Grik5, Glutamate receptor ionotropic, kainate 5, Mus musculus

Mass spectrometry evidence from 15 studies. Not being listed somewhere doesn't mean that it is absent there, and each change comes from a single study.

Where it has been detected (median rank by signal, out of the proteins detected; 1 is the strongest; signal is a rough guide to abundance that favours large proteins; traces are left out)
  striatum — #3100 of 8800 (1 study)
  hippocampus — #4100 of 6600 (4 studies, 1700 to 5000)
  cerebral cortex — #4500 of 7200 (3 studies, 4200 to 4800)
  cortex — #4500 of 6700 (1 study)
  brain — #5200 of 7600 (5 studies, 2800 to 5500)

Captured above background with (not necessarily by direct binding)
  PSD95 intrabody-TurboID vs control TurboID, wild-type mice, 1 month, in biotinylated proteins captured from hippocampal CA1 pyramidal neurons of mice: 4.3-fold (n=4)
  PSD95 intrabody-TurboID vs control TurboID, AppNL-G-F mice, 1 month, in biotinylated proteins captured from hippocampal CA1 pyramidal neurons of mice: 4.7-fold (n=4)
  PSD95 intrabody-TurboID vs control TurboID, wild-type mice, 6 months, in biotinylated proteins captured from hippocampal CA1 pyramidal neurons of mice: 2.5-fold (n=4)
  PSD95 intrabody-TurboID vs control TurboID, AppNL-G-F mice, 6 months, in biotinylated proteins captured from hippocampal CA1 pyramidal neurons of mice: 2.6-fold (n=4); this study has 3 more such comparisons